# Drosophila melanogaster wls, Protein wntless [Q95ST2]

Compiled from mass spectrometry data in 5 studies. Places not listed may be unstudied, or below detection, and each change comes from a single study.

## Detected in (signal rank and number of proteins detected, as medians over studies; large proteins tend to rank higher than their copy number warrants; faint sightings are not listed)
prepupa	no. 1000 of 6900 (1 study)
larva	no. 1200 of 5000 (1 study)
S2R+ cells	no. 2800 of 4200 (1 study)
testis	no. 3700 of 5700 (1 study)

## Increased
dissected guts of adult female Drosophila melanogaster; P. entomophila infection (16 h) vs uninfected: 1.8x (n=5)

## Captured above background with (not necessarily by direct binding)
anti-FLAG pull-downs from Drosophila melanogaster OSCs expressing Shu-FLAG vs anti-FLAG pull-downs from Drosophila melanogaster OSCs expressing luciferase-FLAG; Shu-FLAG pull-down vs luciferase-FLAG pull-down: quantified only in Shu-FLAG (n=3)